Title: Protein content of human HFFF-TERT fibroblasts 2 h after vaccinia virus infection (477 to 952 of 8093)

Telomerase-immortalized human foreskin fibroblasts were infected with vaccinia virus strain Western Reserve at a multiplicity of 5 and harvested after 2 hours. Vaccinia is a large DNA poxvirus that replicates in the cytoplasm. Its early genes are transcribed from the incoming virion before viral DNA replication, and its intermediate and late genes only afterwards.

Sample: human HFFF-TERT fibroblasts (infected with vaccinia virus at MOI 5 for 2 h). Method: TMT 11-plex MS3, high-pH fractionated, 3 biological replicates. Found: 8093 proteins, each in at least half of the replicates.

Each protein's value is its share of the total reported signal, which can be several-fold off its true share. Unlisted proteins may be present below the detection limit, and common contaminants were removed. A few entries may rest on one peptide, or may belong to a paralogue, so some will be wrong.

Rank	Gene	Accession	Share (%)
477	TNS1	Q9HBL0	0.039
478	DDX46	Q7L014	0.039
479	DYNC1LI1	Q9Y6G9	0.039
480	STAT1	P42224	0.039
481	HK2	P52789	0.039
482	EIF2S1	P05198	0.039
483	CEP170	Q5SW79	0.039
484	PCBP3	P57721	0.039
485	PGM1	P36871	0.039
486	PARK7	Q99497	0.039
487	QARS1	P47897	0.039
488	CDC37	Q16543	0.039
489	ESYT1	Q9BSJ8	0.039
490	ZNF638	Q14966	0.039
491	ARHGAP35	Q9NRY4	0.039
492	CBR1	P16152	0.039
493	PRMT1	Q99873	0.039
494	KARS1	Q15046	0.039
495	MCM7	P33993	0.039
496	MTDH	Q86UE4	0.039
497	CCAR2	Q8N163	0.038
498	DIAPH1	O60610	0.038
499	ERC1	Q8IUD2	0.038
500	NIBAN2	Q96TA1	0.038
501	HNRNPD	Q14103	0.038
502	CSRP1	P21291	0.038
503	POLR2A	P24928	0.038
504	PSMC1	P62191	0.038
505	SRP72	O76094	0.038
506	CTNNB1	P35222	0.038
507	ATP2B4	P23634	0.038
508	ATL3	Q6DD88	0.038
509	ABCE1	P61221	0.038
510	UBAP2L	Q14157	0.038
511	GPI	P06744	0.038
512	MYO18A	Q92614	0.038
513	RRM1	P23921	0.038
514	RPL34	P49207	0.038
515	RUVBL2	Q9Y230	0.038
516	VPS13C	Q709C8	0.038
517	EIF3L	Q9Y262	0.038
518	DNM1L	O00429	0.038
519	ABCF2	Q9UG63	0.038
520	SEC24D	O94855	0.038
521	STK10	O94804	0.038
522	NAP1L1	P55209	0.037
523	NOMO2	Q5JPE7	0.037
524	EIF3G	O75821	0.037
525	PITRM1	Q5JRX3	0.037
526	EIF4A1	P60842	0.037
527	RPL23A	P62750	0.037
528	PSME1	Q06323	0.037
529	BAZ1B	Q9UIG0	0.037
530	SMARCA1	P28370	0.037
531	ERBIN	Q96RT1	0.037
532	VARS1	P26640	0.037
533	MME	P08473	0.037
534	CACYBP	Q9HB71	0.037
535	CAPN1	P07384	0.037
536	RAB1A	P62820	0.037
537	PGM3	O95394	0.037
538	VPS35	Q96QK1	0.037
539	PLXNB2	O15031	0.037
540	TXN	P10599	0.037
541	PDS5B	Q9NTI5	0.037
542	AP3D1	O14617	0.036
543	PSMD3	O43242	0.036
544	SF3A1	Q15459	0.036
545	GART	P22102	0.036
546	FKBP9	O95302	0.036
547	IGF2BP3	O00425	0.036
548	ACTR2	P61160	0.036
549	RPL6	Q02878	0.036
550	SWAP70	Q9UH65	0.036
551	DNAJC13	O75165	0.036
552	VDAC2	P45880	0.036
553	USP7	Q93009	0.036
554	YBX1	P67809	0.036
555	BOD1L1	Q8NFC6	0.036
556	MCM5	P33992	0.036
557	HNRNPH1	P31943	0.036
558	ST13	P50502	0.036
559	PREP	P48147	0.036
560	TOP2A	P11388	0.036
561	SEC23A	Q15436	0.036
562	SMARCA4	P51532	0.036
563	EIF3D	O15371	0.036
564	MYO6	Q9UM54	0.036
565	CNOT1	A5YKK6	0.036
566	VAPA	Q9P0L0	0.036
567	HADHB	P55084	0.035
568	MCM2	P49736	0.035
569	RPL12	P30050	0.035
570	RPS5	P46782	0.035
571	SMCHD1	A6NHR9	0.035
572	HSD17B4	P51659	0.035
573	BCLAF1	Q9NYF8	0.035
574	DOCK7	Q96N67	0.035
575	PSMA1	P25786	0.035
576	GTF2I	P78347	0.035
577	RPL17	P18621	0.035
578	HP1BP3	Q5SSJ5	0.035
579	RAB7A	P51149	0.035
580	OLA1	Q9NTK5	0.035
581	SPATS2L	Q9NUQ6	0.035
582	HCFC1	P51610	0.035
583	SLC3A2	P08195	0.035
584	FAM114A1	Q8IWE2	0.035
585	LONP1	P36776	0.034
586	EEF1B2	P24534	0.034
587	RAB3GAP2	Q9H2M9	0.034
588	FAM120A	Q9NZB2	0.034
589	PLOD1	Q02809	0.034
590	SHMT2	P34897	0.034
591	YLPM1	P49750	0.034
592	XRN2	Q9H0D6	0.034
593	ANXA4	P09525	0.034
594	GBE1	Q04446	0.034
595	PGD	P52209	0.034
596	RPS17	P08708	0.034
597	SSRP1	Q08945	0.034
598	MYBBP1A	Q9BQG0	0.034
599	LARP1	Q6PKG0	0.034
600	RIF1	Q5UIP0	0.034
601	BTF3	P20290	0.034
602	NUP98	P52948	0.034
603	NSUN2	Q08J23	0.034
604	PUF60	Q9UHX1	0.034
605	MSH6	P52701	0.034
606	IDH2	P48735	0.034
607	PDLIM5	Q96HC4	0.034
608	ABCF1	Q8NE71	0.034
609	CENPF	P49454	0.034
610	GLS	O94925	0.034
611	LAMB2	P55268	0.034
612	NANS	Q9NR45	0.034
613	SERPINB6	P35237	0.034
614	RSL1D1	O76021	0.034
615	EIF5	P55010	0.033
616	PDCD11	Q14690	0.033
617	TOMM70	O94826	0.033
618	RPS11	P62280	0.033
619	ARPC2	O15144	0.033
620	SAE1	Q9UBE0	0.033
621	NUP93	Q8N1F7	0.033
622	LOXL2	Q9Y4K0	0.033
623	SRP68	Q9UHB9	0.033
624	FBLN1	P23142	0.033
625	MIF	P14174	0.033
626	LAP3	P28838	0.033
627	SART1	O43290	0.033
628	CCN1	O00622	0.033
629	PFKL	P17858	0.033
630	COBLL1	Q53SF7	0.033
631	LMAN1	P49257	0.033
632	RPL24	P83731	0.033
633	COL11A1	P12107	0.033
634	DOCK10	Q96BY6	0.033
635	RCN1	Q15293	0.033
636	MARS1	P56192	0.032
637	PSMD11	O00231	0.032
638	RBM25	P49756	0.032
639	SON	P18583	0.032
640	DLD	P09622	0.032
641	HGS	O14964	0.032
642	CLASP1	Q7Z460	0.032
643	RPN2	P04844	0.032
644	ETF1	P62495	0.032
645	CTSB	P07858	0.032
646	TCERG1	O14776	0.032
647	PCK2	Q16822	0.032
648	HNRNPUL1	Q9BUJ2	0.032
649	RPL27	P61353	0.032
650	PSAP	P07602	0.032
651	DDX6	P26196	0.032
652	RPL32	P62910	0.032
653	S100A11	P31949	0.032
654	MDH1	P40925	0.032
655	HNRNPDL	O14979	0.032
656	NQO1	P15559	0.032
657	ACAA2	P42765	0.032
658	TMPO	P42166	0.032
659	UBA2	Q9UBT2	0.032
660	CDC42BPB	Q9Y5S2	0.032
661	PAK2	Q13177	0.032
662	SCFD1	Q8WVM8	0.032
663	TMX3	Q96JJ7	0.032
664	OPTN	Q96CV9	0.032
665	MTREX	P42285	0.032
666	LTA4H	P09960	0.032
667	GIGYF2	Q6Y7W6	0.032
668	RPL30	P62888	0.032
669	MTHFD1L	Q6UB35	0.032
670	WASHC2A	Q641Q2	0.031
671	SNX6	Q9UNH7	0.031
672	EIF3E	P60228	0.031
673	SHROOM3	Q8TF72	0.031
674	RPS7	P62081	0.031
675	ASCC3	Q8N3C0	0.031
676	NCOR2	Q9Y618	0.031
677	LMCD1	Q9NZU5	0.031
678	ATXN2L	Q8WWM7	0.031
679	PSMA5	P28066	0.031
680	DDX39B	Q13838	0.031
681	IDH1	O75874	0.031
682	RSU1	Q15404	0.031
683	CHD4	Q14839	0.031
684	ACO1	P21399	0.031
685	SLC25A24	Q6NUK1	0.031
686	SEC23IP	Q9Y6Y8	0.031
687	MAGED2	Q9UNF1	0.031
688	H1-3	P16402	0.031
689	SEC63	Q9UGP8	0.031
690	ATAD3B	Q5T9A4	0.031
691	YWHAB	P31946	0.031
692	MAP7D1	Q3KQU3	0.031
693	SCP2	P22307	0.031
694	ENO3	P13929	0.031
695	SPECC1L	Q69YQ0	0.031
696	H2AX	P16104	0.031
697	PSMA6	P60900	0.031
698	ERP29	P30040	0.031
699	SKP1	P63208	0.031
700	GBP1	P32455	0.031
701	PSPC1	Q8WXF1	0.031
702	LRRC59	Q96AG4	0.031
703	RAB3GAP1	Q15042	0.031
704	AKAP9	Q99996	0.03
705	PEAK1	Q9H792	0.03
706	GLOD4	Q9HC38	0.03
707	KHDRBS1	Q07666	0.03
708	NSFL1C	Q9UNZ2	0.03
709	G3BP1	Q13283	0.03
710	ANXA7	P20073	0.03
711	COTL1	Q14019	0.03
712	RUVBL1	Q9Y265	0.03
713	RANGAP1	P46060	0.03
714	PRDX5	P30044	0.03
715	WNT5A	P41221	0.03
716	ACO2	Q99798	0.03
717	SH3GL1	Q99961	0.03
718	PSMC4	P43686	0.03
719	NOP58	Q9Y2X3	0.03
720	SEPTIN11	Q9NVA2	0.03
721	PPA1	Q15181	0.03
722	RPL18	Q07020	0.03
723	ARHGAP1	Q07960	0.03
724	PSMA7	O14818	0.03
725	SH3PXD2B	A1X283	0.03
726	ZC3HAV1	Q7Z2W4	0.03
727	DAB2	P98082	0.03
728	ALDH7A1	P49419	0.03
729	FBLIM1	Q8WUP2	0.03
730	PAICS	P22234	0.03
731	RPS23	P62266	0.03
732	CAVIN3	Q969G5	0.03
733	RNH1	P13489	0.03
734	TUBA1C	Q9BQE3	0.03
735	SKIC3	Q6PGP7	0.03
736	SACS	Q9NZJ4	0.03
737	RPSA	P08865	0.03
738	ACOT7	O00154	0.03
739	ALYREF	Q86V81	0.03
740	PSAT1	Q9Y617	0.03
741	NUCB1	Q02818	0.03
742	SUGT1	Q9Y2Z0	0.03
743	NUCB2	P80303	0.03
744	RPLP2	P05387	0.03
745	PDS5A	Q29RF7	0.029
746	STT3A	P46977	0.029
747	TAF15	Q92804	0.029
748	RPS18	P62269	0.029
749	EPS15L1	Q9UBC2	0.029
750	CHD3	Q12873	0.029
751	RPS19	P39019	0.029
752	EHD1	Q9H4M9	0.029
753	PRPF3	O43395	0.029
754	DDX23	Q9BUQ8	0.029
755	PHB2	Q99623	0.029
756	UBE2O	Q9C0C9	0.029
757	ATP5F1C	P36542	0.029
758	GOT2	P00505	0.029
759	GCC2	Q8IWJ2	0.029
760	SYNPO2	Q9UMS6	0.029
761	PAFAH1B1	P43034	0.029
762	ATXN2	Q99700	0.029
763	SARS1	P49591	0.029
764	PLOD3	O60568	0.029
765	PDGFRB	P09619	0.029
766	HDGFL2	Q7Z4V5	0.029
767	TACC1	O75410	0.029
768	PCBP1	Q15365	0.029
769	XPNPEP1	Q9NQW7	0.029
770	SMARCC1	Q92922	0.029
771	RPS13	P62277	0.029
772	NUP133	Q8WUM0	0.029
773	FILIP1L	Q4L180	0.029
774	TGFB1I1	O43294	0.029
775	PSMC6	P62333	0.029
776	SNRPD2	P62316	0.029
777	EIF3I	Q13347	0.029
778	CAPRIN1	Q14444	0.029
779	HBS1L	Q9Y450	0.029
780	PHB1	P35232	0.029
781	IQGAP3	Q86VI3	0.029
782	METAP2	P50579	0.028
783	RPS8	P62241	0.028
784	DDX18	Q9NVP1	0.028
785	CMPK1	P30085	0.028
786	BAG3	O95817	0.028
787	AIMP1	Q12904	0.028
788	MYCBP2	O75592	0.028
789	GALNT2	Q10471	0.028
790	IPO7	O95373	0.028
791	TMOD3	Q9NYL9	0.028
792	COLGALT1	Q8NBJ5	0.028
793	RABGAP1	Q9Y3P9	0.028
794	STRAP	Q9Y3F4	0.028
795	RAN	P62826	0.028
796	CDC5L	Q99459	0.028
797	PSMA4	P25789	0.028
798	UBTF	P17480	0.028
799	MYO5A	Q9Y4I1	0.028
800	PPME1	Q9Y570	0.028
801	ANXA11	P50995	0.028
802	COPS3	Q9UNS2	0.028
803	PGK2	P07205	0.028
804	CNDP2	Q96KP4	0.028
805	EHBP1	Q8NDI1	0.028
806	RO60	P10155	0.028
807	NCAPD2	Q15021	0.028
808	LIMS1	P48059	0.028
809	RCC2	Q9P258	0.028
810	SLC25A3	Q00325	0.028
811	TRIOBP	Q9H2D6	0.028
812	HNRNPF	P52597	0.028
813	NAT10	Q9H0A0	0.028
814	HARS1	P12081	0.028
815	PICALM	Q13492	0.028
816	BIRC6	Q9NR09	0.028
817	MSH2	P43246	0.028
818	EPS8	Q12929	0.028
819	MLEC	Q14165	0.027
820	CCAR1	Q8IX12	0.027
821	SRPRA	P08240	0.027
822	EIF2A	Q9BY44	0.027
823	FBL	P22087	0.027
824	NNMT	P40261	0.027
825	CRTAP	O75718	0.027
826	RTN4	Q9NQC3	0.027
827	FXR1	P51114	0.027
828	CTPS1	P17812	0.027
829	RNPEP	Q9H4A4	0.027
830	GSTO1	P78417	0.027
831	PARP4	Q9UKK3	0.027
832	PDLIM4	P50479	0.027
833	PXDN	Q92626	0.027
834	RPA1	P27694	0.027
835	PCBP2	Q15366	0.027
836	RAP1GDS1	P52306	0.027
837	TXNL1	O43396	0.027
838	ARPC1B	O15143	0.027
839	KIF15	Q9NS87	0.027
840	SNRNP70	P08621	0.027
841	TUBB	P07437	0.027
842	WNK1	Q9H4A3	0.027
843	RPS12	P25398	0.027
844	SMARCA5	O60264	0.027
845	AP2M1	Q96CW1	0.027
846	SART3	Q15020	0.027
847	FKBP15	Q5T1M5	0.027
848	PHLDB1	Q86UU1	0.027
849	SNW1	Q13573	0.027
850	CUX1	P39880	0.027
851	HSPE1	P61604	0.027
852	NCKAP1	Q9Y2A7	0.027
853	SMTN	P53814	0.027
854	MRC2	Q9UBG0	0.027
855	MYO1E	Q12965	0.027
856	MANF	P55145	0.026
857	UBE2N	P61088	0.026
858	PPP1R18	Q6NYC8	0.026
859	ATP6V1B2	P21281	0.026
860	CDH2	P19022	0.026
861	NOP56	O00567	0.026
862	PITPNB	P48739	0.026
863	SNX9	Q9Y5X1	0.026
864	PXN	P49023	0.026
865	SRP14	P37108	0.026
866	ALDH9A1	P49189	0.026
867	EPHA2	P29317	0.026
868	SEPTIN8	Q92599	0.026
869	FARSB	Q9NSD9	0.026
870	ARPC5	O15511	0.026
871	PTMS	P20962	0.026
872	GBF1	Q92538	0.026
873	DDX19B	Q9UMR2	0.026
874	UFL1	O94874	0.026
875	NT5E	P21589	0.026
876	RBBP7	Q16576	0.026
877	EHD4	Q9H223	0.026
878	CRYBG1	Q9Y4K1	0.026
879	GOPC	Q9HD26	0.026
880	ESD	P10768	0.026
881	AKR1A1	P14550	0.026
882	TWF1	Q12792	0.026
883	GREM1	O60565	0.026
884	PCMT1	P22061	0.026
885	PDIA6	Q15084	0.026
886	ATRX	P46100	0.026
887	INF2	Q27J81	0.026
888	PSMB7	Q99436	0.026
889	TMED10	P49755	0.026
890	PSME2	Q9UL46	0.026
891	RPS4X	P62701	0.026
892	FYCO1	Q9BQS8	0.026
893	ZFR	Q96KR1	0.026
894	ARPC1A	Q92747	0.026
895	S100A10	P60903	0.026
896	ITPR3	Q14573	0.026
897	RSF1	Q96T23	0.026
898	CDC42BPA	Q5VT25	0.026
899	CLIP2	Q9UDT6	0.026
900	TXLNA	P40222	0.026
901	HEATR1	Q9H583	0.026
902	OGDH	Q02218	0.026
903	IGF2BP2	Q9Y6M1	0.026
904	EIF4G3	O43432	0.026
905	DIDO1	Q9BTC0	0.026
906	EIF3H	O15372	0.025
907	PHF3	Q92576	0.025
908	PRRC2A	P48634	0.025
909	CUL3	Q13618	0.025
910	IDE	P14735	0.025
911	PGM2	Q96G03	0.025
912	CPNE1	Q99829	0.025
913	GEMIN5	Q8TEQ6	0.025
914	SYNE3	Q6ZMZ3	0.025
915	FUBP3	Q96I24	0.025
916	CHMP4B	Q9H444	0.025
917	GPD2	P43304	0.025
918	DNAJC3	Q13217	0.025
919	AK2	P54819	0.025
920	EGFR	P00533	0.025
921	EXOSC10	Q01780	0.025
922	GOLGA2	Q08379	0.025
923	ARID1A	O14497	0.025
924	AP1G1	O43747	0.025
925	P3H1	Q32P28	0.025
926	NEK9	Q8TD19	0.025
927	RALY	Q9UKM9	0.025
928	MDC1	Q14676	0.025
929	PPM1G	O15355	0.025
930	NAMPT	P43490	0.025
931	ERLIN1	O75477	0.025
932	ATP6V1A	P38606	0.025
933	RAB11B	Q15907	0.025
934	PRKCA	P17252	0.025
935	SRSF1	Q07955	0.025
936	SH3BP4	Q9P0V3	0.025
937	ENAH	Q8N8S7	0.025
938	CS	O75390	0.025
939	DDX24	Q9GZR7	0.025
940	DBNL	Q9UJU6	0.025
941	SEC16A	O15027	0.025
942	PTPN11	Q06124	0.025
943	AHSA1	O95433	0.025
944	SUPT5H	O00267	0.025
945	EPS15	P42566	0.025
946	CRABP2	P29373	0.025
947	RBM14	Q96PK6	0.025
948	RNF20	Q5VTR2	0.025
949	MTA2	O94776	0.024
950	LUC7L2	Q9Y383	0.024
951	NAPG	Q99747	0.024
952	CUL1	Q13616	0.024